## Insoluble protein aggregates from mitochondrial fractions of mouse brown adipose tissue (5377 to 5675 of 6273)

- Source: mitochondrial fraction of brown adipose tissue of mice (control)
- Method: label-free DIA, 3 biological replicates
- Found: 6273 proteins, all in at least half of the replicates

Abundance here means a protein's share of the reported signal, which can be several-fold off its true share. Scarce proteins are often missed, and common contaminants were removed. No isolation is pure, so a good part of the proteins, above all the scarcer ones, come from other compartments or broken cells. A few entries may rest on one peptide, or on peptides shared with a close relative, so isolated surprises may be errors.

gene_name,abundance (ppm),known_location
Dbn1,5.7,cytoplasm and cell projection
Fbxo3,5.7,nucleus
Procr,5.7,membrane
Syvn1,5.7,endoplasmic reticulum
Cep120,5.7,cytoplasm and cytoskeleton
Pcdh7,5.7,
Epdr1,5.7,lysosome and secreted
Smim1,5.7,cell membrane
Sf3a1,5.7,nucleus
Ptk2b,5.7,
Cd300ld3,5.7,cell membrane and early endosome
Gm29609,5.6,
Cadm1,5.6,cell membrane and synaptic cell membrane
Snx29,5.6,
Hephl1,5.6,membrane
Xpo7,5.6,cytoplasm and nucleus
Pex12,5.6,peroxisome
Chlsn,5.6,secreted
Tbcd,5.6,cell junction and tight junction
Eed,5.6,nucleus and chromosome
Smarcal1,5.6,nucleus
Tlr7,5.6,endosome membrane and endoplasmic reticulum
Chmp7,5.6,cytoplasm and nucleus
Gucy1a1,5.6,cytoplasm
Col5a3,5.6,
Saal1,5.6,nucleus
Galnt1,5.6,Golgi and secreted
Ncf2,5.6,cytoplasm
Triap1,5.6,mitochondrion
Nfxl1,5.6,
Masp2,5.6,secreted
Arrb2,5.6,cytoplasm and nucleus
Vcpip1,5.6,nucleus and cytoplasm
Psmb10,5.6,cytoplasm and nucleus
Trmt2a,5.6,cytoplasm and cytosol
C1ra,5.6,secreted and cell surface
Snca,5.6,cytoplasm and membrane
Gstt3,5.6,cytoplasm
Slc39a7,5.6,endoplasmic reticulum and Golgi
Gmip,5.6,
Prep,5.6,cytoplasm
Cpn1,5.6,secreted and extracellular space
Tmed3,5.5,endoplasmic reticulum and Golgi
Gnpnat1,5.5,Golgi and endosome membrane
Atxn10,5.5,cytoplasm and perinuclear region
Nedd8,5.5,nucleus
Trpv4,5.5,cell membrane and apical cell membrane
Psmb7,5.5,cytoplasm and nucleus
Tfip11,5.5,cytoplasm and nucleus
Ptpro,5.5,membrane
Grb10,5.5,cytoplasm
Ascc2,5.5,nucleus
Pirb,5.5,cell membrane
Irf2bpl,5.5,nucleus
Vps13b,5.5,recycling endosome membrane and cytoplasmic vesicle
Tnnt1,5.5,
Tbl3,5.5,nucleus and nucleolus
Prss23,5.5,secreted
Adgre1,5.5,cell membrane
Rpp30,5.5,nucleus and nucleolus
Ugdh,5.5,
Dpy19l1,5.5,endoplasmic reticulum
Gfus,5.5,
Chp2,5.5,cytoplasm and nucleus
Anapc7,5.4,cytoplasm and cytoskeleton
Camlg,5.4,endoplasmic reticulum
Atg4b,5.4,
Mvk,5.4,cytoplasm and peroxisome
Rpp14,5.4,
Lipo3,5.4,
Pin4,5.4,nucleus and nucleolus
Hmbs,5.4,cytoplasm and cytosol
Nup35,5.4,nucleus and nuclear pore complex
Lmbrd2,5.4,cell membrane
4933434E20Rik,5.4,membrane and Golgi
Tspan14,5.4,cell membrane
Clec3b,5.4,secreted
Ubr2,5.4,nucleus and chromosome
Casp6,5.4,cytoplasm and nucleus
Gtf2e1,5.4,nucleus
Cpox,5.4,mitochondrion
Brat1,5.4,nucleus and cytoplasm
Nhlrc3,5.4,
Ap3b2,5.4,cytoplasmic vesicle and clathrin-coated vesicle membrane
Sh3bp1,5.4,cell projection and cell junction
Plvap,5.4,cell membrane and membrane
Commd1,5.4,nucleus and cytoplasm
Thop1,5.4,cytoplasm
Rilp,5.4,late endosome membrane and lysosome
Bles03,5.3,
Irf3,5.3,cytoplasm and nucleus
Cers5,5.3,endoplasmic reticulum
Uri1,5.3,nucleus and cytoplasm
C1qb,5.3,secreted and cell surface
Obscn,5.3,cytoplasm and myofibril
Serpinb8,5.3,cytoplasm
Ddr2,5.3,cell membrane
Dync2h1,5.3,cytoplasm and cytoskeleton
Cap2,5.3,cell membrane
Npl,5.3,cytoplasm
Chd4,5.3,nucleus and cytoplasm
Rragd,5.3,cytoplasm and nucleus
Ccdc124,5.3,cytoplasm and cytoskeleton
Gabpa,5.3,nucleus
Usp40,5.3,
Lancl1,5.3,cytoplasm and cell membrane
Pld2,5.3,cell membrane
Lrrn4cl,5.3,membrane
Prex2,5.3,
Abca1,5.3,cell membrane and endosome
Prkg1,5.3,cytoplasm
Gm2a,5.3,lysosome
Serpina6,5.3,secreted
Zfyve27,5.3,recycling endosome membrane and endoplasmic reticulum
Rpa3,5.3,nucleus
Eva1b,5.3,membrane
Itfg2,5.3,lysosome
Ddhd1,5.2,cytoplasm
Nif3l1,5.2,cytoplasm and nucleus
Nbeal1,5.2,
Slc4a7,5.2,
Phactr2,5.2,
Tsn,5.2,cytoplasm and nucleus
Gcc2,5.2,cytoplasm and Golgi
Rufy2,5.2,nucleus
Dock4,5.2,cell membrane and cytoplasm
Snrk,5.2,nucleus
Papola,5.2,nucleus
Slc38a9,5.2,lysosome and late endosome membrane
Lpcat1,5.2,endoplasmic reticulum and Golgi
Gfpt2,5.2,
Acsm5,5.2,mitochondrion
Pld4,5.2,endoplasmic reticulum and Golgi
Abi3bp,5.2,
Gpn2,5.2,
Dynlt1,5.2,Golgi and cytoplasm
Gtpbp3,5.2,mitochondrion
Fam241a,5.2,membrane
Mapk8ip3,5.2,cytoplasm and Golgi
Mtmr9,5.2,cytoplasm and cell projection
Tubg1,5.1,cytoplasm and cytoskeleton
Apaf1,5.1,cytoplasm
Atraid,5.1,nucleus and cell membrane
Ikbip,5.1,
Ly6c2,5.1,cell membrane
Vil1,5.1,cytoplasm and cytoskeleton
Syngr2,5.1,cytoplasmic vesicle membrane and cytoplasmic vesicle
Cttnbp2nl,5.1,cell projection and lamellipodium
Eif2b1,5.1,cytoplasm and cytosol
Ythdc2,5.1,cytoplasm and perinuclear region
Slc43a3,5.1,basolateral cell membrane
Tgfbrap1,5.1,cytoplasm and early endosome
Btf3l4,5.1,
Smg1,5.1,nucleus and cytoplasm
Azgp1,5.1,secreted
Ppt2,5.1,lysosome
Dclk1,5.1,
Ctsh,5.1,lysosome
Whamm,5.1,cytoplasm and endoplasmic reticulum
Slc30a6,5.1,Golgi
Bcl2l11,5.1,membrane and mitochondrion
Tor2a,5.1,endoplasmic reticulum
Ripk1,5.1,cytoplasm and cell membrane
Tm7sf3,5.1,cell membrane
Mlkl,5.1,cytoplasm and cell membrane
Pbrm1,5.1,
G6pc3,5.1,endoplasmic reticulum
Zdhhc13,5,Golgi and cytoplasmic vesicle membrane
Nfkb2,5,nucleus and cytoplasm
Tango6,5,membrane
Oas1f,5,
Bloc1s3,5,cytoplasm
Bag4,5,cytoplasm
Ids,5,lysosome
H2-DMb2,5,
Slc6a13,5,cell membrane and basolateral cell membrane
Rrp12,5,nucleus and nucleolus
Eif4ebp1,5,cytoplasm and nucleus
Chst14,5,Golgi
Mtmr14,5,cytoplasm
Manba,5,
Tspan31,5,membrane
Rit1,5,cell membrane
Utp25,5,nucleus and nucleolus
Nelfa,5,nucleus
Pgm2l1,5,cytoplasm and cytosol
Ccdc6,5,cytoplasm and cytoskeleton
Uba5,5,cytoplasm and nucleus
Cep57,5,nucleus and cytoplasm
Sfrp1,5,secreted
Atp6ap2,5,endoplasmic reticulum and lysosome
Colec12,5,membrane
Dpp7,5,lysosome and cytoplasmic vesicle
Inpp4a,5,
Pdap1,5,
Ifih1,4.9,cytoplasm and nucleus
Ap1g2,4.9,Golgi and cytoplasmic vesicle membrane
Vcam1,4.9,cell membrane and secreted
Snx13,4.9,early endosome membrane
H2-DMa,4.9,
Serpina3m,4.9,secreted
Galnt16,4.9,Golgi
Pstpip1,4.9,cytoplasm and perinuclear region
Flrt2,4.9,cell membrane and endoplasmic reticulum
Fam114a1,4.9,cytoplasm
Ncoa1,4.9,nucleus
Tmem175,4.9,endosome membrane and lysosome
Ncbp1,4.9,nucleus and cytoplasm
Pdk3,4.9,mitochondrion
Syn1,4.9,synapse and Golgi
Krtcap2,4.9,endoplasmic reticulum
Tradd,4.9,nucleus and cytoplasm
Gzma,4.9,secreted and cytoplasmic granule
Nav1,4.9,
Adap1,4.9,
B4galt7,4.9,Golgi
Madd,4.9,
Atp13a2,4.9,lysosome and late endosome membrane
Bola3,4.9,mitochondrion
Prkab2,4.9,
Ms4a4a,4.9,
Smad4,4.9,cytoplasm and nucleus
Cfi,4.9,secreted and extracellular space
Nfkb1,4.9,cytoplasm and nucleus
Cnpy4,4.9,secreted
Plcg2,4.9,membrane raft
Tmem161b,4.8,cell membrane
Ctbs,4.8,lysosome
Nmes1,4.8,nucleus
Acox2,4.8,peroxisome
Nup160,4.8,nucleus and nuclear pore complex
Gmfg,4.8,
Opcml,4.8,
Arsg,4.8,lysosome
Itgb4,4.8,cell membrane and cell junction
Scn4b,4.8,cell membrane
Ints1,4.8,nucleus
Zyx,4.8,cytoplasm and cytoskeleton
Clip3,4.8,cell membrane and cytoplasm
Aktip,4.8,cytoplasm and cell membrane
Prkch,4.8,cytoplasm
Arhgdib,4.8,cytoplasm and cytosol
Eps8l2,4.8,cytoplasm and cell projection
Marf1,4.8,peroxisome
Dhx57,4.8,
Mxra8,4.8,cell membrane and cell junction
Tlcd2,4.8,cell membrane
Nceh1,4.7,cell membrane and microsome
Smpdl3a,4.7,secreted
Prr5,4.7,
Mfsd3,4.7,membrane
Chil3,4.7,secreted and rough endoplasmic reticulum lumen
Mov10,4.7,cytoplasm and p-body
Igkv1-135,4.7,
Uros,4.7,cytoplasm and cytosol
Smc2,4.7,nucleus and cytoplasm
Ankrd50,4.7,
Atp4b,4.7,apical cell membrane and cell membrane
Snrpf,4.7,cytoplasm and cytosol
Gclc,4.7,
Acvrl1,4.7,cell membrane
Itgam,4.7,
Mta3,4.7,nucleus and cytoplasm
Tiprl,4.7,cytoplasm
Bcar1,4.7,cell junction and focal adhesion
Tnpo2,4.7,cytoplasm and nucleus
Tbce,4.7,cytoplasm and cytoskeleton
Q9DAY5,4.7,secreted
Pard3b,4.7,endomembrane system and cell junction
Speg,4.7,nucleus
Smyd2,4.6,cytoplasm and cytosol
Ipo11,4.6,cytoplasm and nucleus
Trim16,4.6,cytoplasm
Ptgfrn,4.6,endoplasmic reticulum and Golgi
Mag,4.6,cell membrane and membrane raft
Coil,4.6,nucleus and cajal body
Mix23,4.6,
Smim19,4.6,membrane
Ctdp1,4.6,nucleus and cytoplasm
Bcas1,4.6,cytoplasm
Tbc1d22a,4.6,
Ecd,4.6,cytoplasm and nucleus
Irgm2,4.6,cytoplasmic vesicle membrane and Golgi
Clec7a,4.6,cell membrane
Cep63,4.6,
Carnmt1,4.6,cytoplasm and cytosol
Ddx59,4.6,cytoplasm and nucleus
Thoc1,4.6,nucleus and nucleoplasm
Pold1,4.6,nucleus
Slc12a6,4.6,cell membrane and basolateral cell membrane
Cwc22,4.6,nucleus
Tsc2,4.6,
Ddx39a,4.6,nucleus and cytoplasm
Rcbtb1,4.6,nucleus
Alcam,4.6,cell membrane and cell projection
Inmt,4.6,cytoplasm
Fcsk,4.6,
Slc29a1,4.5,basolateral cell membrane and apical cell membrane
Rbm43,4.5,